Proteins in extracellular vesicles from healthy human bone marrow [1-237 of 951]

Extracellular vesicles (EVs) are small membrane-bound particles released by cells into body fluids, and their protein cargo is being explored as a liquid biopsy for diseases such as multiple myeloma, a cancer of bone marrow plasma cells. Here EVs were isolated from bone marrow of healthy donors, equal numbers of vesicles were lysed and digested, and the proteins were measured by label-free mass spectrometry.

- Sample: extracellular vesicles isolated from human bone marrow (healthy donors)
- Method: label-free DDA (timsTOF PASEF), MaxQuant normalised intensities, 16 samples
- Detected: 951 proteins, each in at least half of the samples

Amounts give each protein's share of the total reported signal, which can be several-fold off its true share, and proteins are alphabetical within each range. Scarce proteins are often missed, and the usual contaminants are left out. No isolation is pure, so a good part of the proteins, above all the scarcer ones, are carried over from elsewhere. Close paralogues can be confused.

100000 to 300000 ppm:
Immunoglobulin heavy constant mu (IGHM) [P01871].

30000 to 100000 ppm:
Alpha-2-macroglobulin (A2M) [P01023]; Actin, cytoplasmic 1 (ACTB) [P60709]; Hemoglobin subunit alpha (HBA1) [P69905]; Hemoglobin subunit beta (HBB) [P68871]; Immunoglobulin kappa constant (IGKC) [P01834]; Immunoglobulin lambda constant 3 (IGLC3) [P0DOY3]; Immunoglobulin kappa light chain (P0DOX7); Platelet factor 4 (PF4) [P02776].

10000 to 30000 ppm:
Albumin (ALB) [P02768]; CD5 antigen-like (CD5L) [O43866]; Haptoglobin (HP) [P00738]; Immunoglobulin heavy constant alpha 1 (IGHA1) [P01876]; Immunoglobulin J chain (JCHAIN) [P01591].

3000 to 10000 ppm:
Actin, alpha skeletal muscle (ACTA1/ACTC1/ACTG2/…) [P68133]; Actin-related protein 2 (ACTR2) [P61160]; Aldehyde dehydrogenase family 3 member A2 (ALDH3A2) [P51648]; Apolipoprotein A-I (APOA1) [P02647]; Sodium/potassium-transporting ATPase subunit alpha-1 (ATP1A1) [P05023]; C4b-binding protein alpha chain (C4BPA) [P04003]; Platelet glycoprotein 4 (CD36) [P16671]; Neutrophil defensin 3 (DEFA3/DEFA1) [P59666]; Neutral alpha-glucosidase AB (GANAB) [Q14697]; Hemoglobin subunit delta (HBD) [P02042]; Haptoglobin-related protein (HPR) [P00739]; Immunoglobulin gamma-1 heavy chain (IGHG1) [P0DOX5]; Immunoglobulin heavy constant gamma 2 (IGHG2) [P01859]; Immunoglobulin heavy constant gamma 4 (IGHG4) [P01861]; Immunoglobulin heavy variable 3-30-5 (IGHV3-30-5/IGHV3-30) [P0DP03]; Immunoglobulin heavy variable 3-7 (IGHV3-7) [P01780]; Immunoglobulin kappa variable 3-20 (IGKV3-20) [P01619].
Immunoglobulin lambda-1 light chain (IGLL5/IGLC1) [P0DOX8]; Myosin-9 (MYH9) [P35579]; Immunoglobulin alpha-2 heavy chain (P0DOX2); Protein disulfide-isomerase (P4HB) [P07237]; Perilipin-4 (PLIN4) [Q96Q06]; Peptidyl-prolyl cis-trans isomerase A (PPIA) [P62937]; Protein S100-A9 (S100A9) [P06702]; Band 3 anion transport protein (SLC4A1) [P02730]; Stomatin (STOM) [P27105]; Serotransferrin (TF) [P02787]; Transferrin receptor protein 1 (TFRC) [P02786]; Thymosin beta-4 (TMSB4X) [P62328]; Tubulin alpha-4A chain (TUBA4A) [P68366]; Vitronectin (VTN) [P04004].

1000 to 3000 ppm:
Aconitate hydratase, mitochondrial (ACO2) [Q99798]; Long-chain-fatty-acid--CoA ligase 1 (ACSL1) [P33121]; Alpha-actinin-1 (ACTN1) [P12814]; Alpha-actinin-4 (ACTN4) [O43707]; Annexin A2 (ANXA2/ANXA2P2) [P07355]; Annexin A6 (ANXA6) [P08133]; Apolipoprotein A-II (APOA2) [P02652]; Beta-2-glycoprotein 1 (APOH) [P02749]; Apolipoprotein L1 (APOL1) [O14791]; ATP synthase F(1) complex subunit alpha, mitochondrial (ATP5F1A) [P25705]; ATP synthase F(1) complex subunit beta, mitochondrial (ATP5F1B) [P06576]; Beta-2-microglobulin (B2M) [P61769]; Complement C3 (C3) [P01024]; Complement C4-A (C4A) [P0C0L4]; Carbonic anhydrase 1 (CA1) [P00915]; Calreticulin (CALR) [P27797]; Calnexin (CANX) [P27824]; Catalase (CAT) [P04040]; Scavenger receptor cysteine-rich type 1 protein M130 (CD163) [Q86VB7]; CD9 antigen (CD9) [P21926].
Cofilin-1 (CFL1) [P23528]; Chloride intracellular channel protein 1 (CLIC1) [O00299]; Clathrin heavy chain 1 (CLTC) [Q00610]; Clusterin (CLU) [P10909]; Collectin-11 (COLEC11) [Q9BWP8]; Ceruloplasmin (CP) [P00450]; Alpha-enolase (ENO1) [P06733]; Fermitin family homolog 3 (FERMT3) [Q86UX7]; Fibrinogen alpha chain (FGA) [P02671]; Fibrinogen beta chain (FGB) [P02675]; Fibrinogen gamma chain (FGG) [P02679]; Filamin-A (FLNA) [P21333]; Flotillin-1 (FLOT1) [O75955]; Fibronectin (FN1) [P02751]; Glyceraldehyde-3-phosphate dehydrogenase (GAPDH) [P04406]; Guanine nucleotide-binding protein G(i) subunit alpha-2 (GNAI2) [P04899]; Guanine nucleotide-binding protein G(I)/G(S)/G(T) subunit beta-1 (GNB1) [P62873]; Guanine nucleotide-binding protein G(I)/G(S)/G(T) subunit beta-2 (GNB2) [P62879]; Gelsolin (GSN) [P06396]; Histone H2A type 1-J (H2AC14/H2AC12/H2AJ/…) [Q99878].
Histone H2B type 1-M (H2BC14/H2BC15/H2BC9/…) [Q99879]; Histone H3.1 (H3C1/H3C15/H3-3A/…) [P68431]; Histone H4 (H4C1) [P62805]; HLA class I histocompatibility antigen, A alpha chain (HLA-A) [P04439]; HLA class I histocompatibility antigen, B alpha chain (HLA-B) [P01889]; HLA class I histocompatibility antigen, C alpha chain (HLA-C) [P10321]; Hemopexin (HPX) [P02790]; Endoplasmin (HSP90B1) [P14625]; Endoplasmic reticulum chaperone BiP (HSPA5) [P11021]; Heat shock cognate 71 kDa protein (HSPA8) [P11142]; 60 kDa heat shock protein, mitochondrial (HSPD1) [P10809]; Immunoglobulin heavy constant gamma 3 (IGHG3) [P01860]; Immunoglobulin heavy variable 4-39 (IGHV4-39) [P01824]; Immunoglobulin kappa variable 2-24 (IGKV2-24/IGKV2D-24) [A0A0C4DH68]; Immunoglobulin kappa variable 2-28 (IGKV2-28/IGKV2D-28) [A0A075B6P5]; Immunoglobulin kappa variable 2-30 (IGKV2-30) [P06310]; Immunoglobulin kappa variable 3-15 (IGKV3-15) [P01624]; Immunoglobulin kappa variable 3D-11 (IGKV3D-11/IGKV3-11) [A0A0A0MRZ8]; Immunoglobulin kappa variable 4-1 (IGKV4-1) [P06312]; Integrin alpha-IIb (ITGA2B) [P08514].
Integrin beta-3 (ITGB3) [P05106]; Galectin-3-binding protein (LGALS3BP) [Q08380]; Lactotransferrin (LTF) [P02788]; Lysozyme C (LYZ) [P61626]; Myeloperoxidase (MPO) [P05164]; Moesin (MSN) [P26038]; Major vault protein (MVP) [Q14764]; Myosin light polypeptide 6 (MYL6) [P60660]; Prenylcysteine oxidase 1 (PCYOX1) [Q9UHG3]; Protein disulfide-isomerase A3 (PDIA3) [P30101]; Platelet factor 4 variant (PF4V1) [P10720]; Profilin-1 (PFN1) [P07737]; Pyruvate kinase PKM (PKM) [P14618]; Peptidyl-prolyl cis-trans isomerase B (PPIB) [P23284]; Dolichyl-diphosphooligosaccharide--protein glycosyltransferase subunit 1 (RPN1) [P04843]; Dolichyl-diphosphooligosaccharide--protein glycosyltransferase subunit 2 (RPN2) [P04844]; Reticulon-4 (RTN4) [Q9NQC3]; Protein S100-A8 (S100A8) [P05109]; Alpha-1-antitrypsin (SERPINA1) [P01009]; Solute carrier family 2, facilitated glucose transporter member 1 (SLC2A1) [P11166].
Spectrin alpha chain, erythrocytic 1 (SPTA1) [P02549]; Spectrin beta chain, erythrocytic (SPTB) [P11277]; Nesprin-2 (SYNE2) [Q8WXH0]; Talin-1 (TLN1) [Q9Y490]; Tropomyosin alpha-4 chain (TPM4) [P67936]; Tubulin beta chain (TUBB) [P07437]; Tubulin beta-4B chain (TUBB4B) [P68371]; Ubiquitin-ribosomal protein eL40 fusion protein (UBA52/RPS27A/UBB/…) [P62987]; Vesicle transport through interaction with t-SNAREs homolog 1B (VTI1B) [Q9UEU0]; von Willebrand factor (VWF) [P04275]; 14-3-3 protein zeta/delta (YWHAZ) [P63104].

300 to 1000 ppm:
ATP-citrate synthase (ACLY) [P53396]; Actin-related protein 3 (ACTR3) [P61158]; Aldehyde dehydrogenase, mitochondrial (ALDH2) [P05091]; Fructose-bisphosphate aldolase A (ALDOA) [P04075]; Ankyrin-1 (ANK1) [P16157]; Annexin A1 (ANXA1) [P04083]; Amine oxidase [copper-containing] 3 (AOC3) [Q16853]; Apolipoprotein E (APOE) [P02649]; Aquaporin-1 (AQP1) [P29972]; ADP-ribosylation factor 1 (ARF1/ARF3) [P84077]; Actin-related protein 2/3 complex subunit 4 (ARPC4) [P59998]; Sarcoplasmic/endoplasmic reticulum calcium ATPase 3 (ATP2A3) [Q93084]; Basigin (BSG) [P35613]; Complement C1q subcomponent subunit C (C1QC) [P02747]; Complement C1r subcomponent (C1R) [P00736]; Complement C4-B (C4B) [P0C0L5]; F-actin-capping protein subunit alpha-1 (CAPZA1) [P52907]; CD59 glycoprotein (CD59) [P13987]; CD81 antigen (CD81) [P60033]; Cytoskeleton-associated protein 5 (CKAP5) [Q14008]; COP9 signalosome complex subunit 4 (COPS4) [Q9BT78]; Cathepsin D (CTSD) [P07339].
Cathepsin G (CTSG) [P08311]; NADH-cytochrome b5 reductase 3 (CYB5R3) [P00387]; NADPH oxidase 2 (CYBB) [P04839]; Delta(3,5)-Delta(2,4)-dienoyl-CoA isomerase, mitochondrial (ECH1) [Q13011]; Elongation factor 1-alpha 1 (EEF1A1/EEF1A1P5/EEF1A2) [P68104]; Protein 4.1 (EPB41) [P11171]; Protein 4.2 (EPB42) [P16452]; Epoxide hydrolase 1 (EPHX1) [P07099]; Eosinophil peroxidase (EPX) [P11678]; Endoplasmic reticulum resident protein 29 (ERP29) [P30040]; Endoplasmic reticulum resident protein 44 (ERP44) [Q9BS26]; Prothrombin (F2) [P00734]; Ficolin-3 (FCN3) [O75636]; Ferrochelatase, mitochondrial (FECH) [P22830]; Ferritin light chain (FTL) [P02792]; Vitamin D-binding protein (GC) [P02774]; Rab GDP dissociation inhibitor beta (GDI2) [P50395]; Glutathione hydrolase 5 proenzyme (GGT5) [P36269]; Platelet glycoprotein Ib beta chain (GP1BB) [P13224]; Platelet glycoprotein IX (GP9) [P14770]; Glucose-6-phosphate isomerase (GPI) [P06744]; Glutathione S-transferase P (GSTP1) [P09211].
Histidine-rich glycoprotein (HRG) [P04196]; Very-long-chain 3-oxoacyl-CoA reductase (HSD17B12) [Q53GQ0]; Heat shock protein HSP 90-beta (HSP90AB1) [P08238]; Heat shock protein beta-1 (HSPB1) [P04792]; Isocitrate dehydrogenase [NADP], mitochondrial (IDH2) [P48735]; Immunoglobulin heavy variable 1-18 (IGHV1-18) [A0A0C4DH31]; Immunoglobulin heavy variable 3-15 (IGHV3-15) [A0A0B4J1V0]; Immunoglobulin heavy variable 3-74 (IGHV3-74) [A0A0B4J1X5]; Immunoglobulin heavy variable 5-51 (IGHV5-51) [A0A0C4DH38]; Immunoglobulin kappa variable 1-8 (IGKV1-8/IGKV1-9) [A0A0C4DH67]; Immunoglobulin kappa variable 1D-39 (IGKV1D-39/IGKV1-39) [P04432]; Probable non-functional immunoglobulin kappa variable 3-7 (IGKV3-7) [A0A075B6H7]; Immunoglobulin lambda variable 1-47 (IGLV1-47) [P01700]; Immunoglobulin lambda variable 2-14 (IGLV2-14) [P01704]; Immunoglobulin lambda variable 8-61 (IGLV8-61) [A0A075B6I0]; Integrin beta-1 (ITGB1) [P05556]; Integrin beta-2 (ITGB2) [P05107]; Neutrophil gelatinase-associated lipocalin (LCN2) [P80188]; Plastin-2 (LCP1) [P13796]; Galectin-1 (LGALS1) [P09382]; Vesicular integral-membrane protein VIP36 (LMAN2) [Q12907]; Malate dehydrogenase, mitochondrial (MDH2) [P40926].
Myeloid-associated differentiation marker (MYADM) [Q96S97]; Myosin regulatory light chain 12A (MYL12A/MYL12B) [P19105]; Alpha-1-acid glycoprotein 1 (ORM1) [P02763]; Immunoglobulin mu heavy chain (P0DOX6); Protein disulfide-isomerase A6 (PDIA6) [Q15084]; Phosphoglycerate kinase 1 (PGK1) [P00558]; Serum paraoxonase/arylesterase 1 (PON1) [P27169]; Peroxiredoxin-1 (PRDX1) [Q06830]; Peroxiredoxin-2 (PRDX2) [P32119]; Thioredoxin-dependent peroxide reductase, mitochondrial (PRDX3) [P30048]; Receptor-type tyrosine-protein phosphatase C (PTPRC) [P08575]; Pituitary tumor-transforming gene 1 protein-interacting protein (PTTG1IP) [P53801]; Ras-related protein Rab-1B (RAB1B) [Q9H0U4]; Ras-related protein Rab-6B (RAB6B) [Q9NRW1]; Ras-related C3 botulinum toxin substrate 2 (RAC2) [P15153]; Ras-related protein Rap-1b (RAP1B/RAP1BL) [P61224]; Resistin (RETN) [Q9HD89]; All-trans-retinol 13,14-reductase (RETSAT) [Q6NUM9]; Transforming protein RhoA (RHOA) [P61586]; Reticulon-3 (RTN3) [O95197]; Solute carrier family 2, facilitated glucose transporter member 3 (SLC2A3/SLC2A14) [P11169]; Serine-threonine kinase receptor-associated protein (STRAP) [Q9Y3F4].
Thrombospondin-1 (THBS1) [P07996]; Tight junction protein 2 (TJP2) [Q9UDY2]; Thiol S-methyltransferase TMT1A (TMT1A) [Q9H8H3]; Tropomyosin alpha-3 chain (TPM3) [P06753]; Transthyretin (TTR) [P02766]; Tubulin alpha-1B chain (TUBA1B) [P68363]; Tubulin beta-1 chain (TUBB1) [Q9H4B7]; Tubulin beta-8 chain (TUBB8) [Q3ZCM7]; Vinculin (VCL) [P18206]; Transitional endoplasmic reticulum ATPase (VCP) [P55072]; Vimentin (VIM) [P08670]; WD repeat-containing protein 1 (WDR1) [O75083]; 14-3-3 protein epsilon (YWHAE) [P62258].

Immunoglobulin chains, alpha-2-macroglobulin, albumin and haptoglobin lead the list, a sign that abundant plasma proteins co-isolate with vesicles. Hemoglobins and band 3 (SLC4A1) point to red cell material, while platelet factor 4, integrin alpha-IIb and CD36 reflect platelet-derived vesicles. Perilipin-4 probably comes from marrow adipocytes.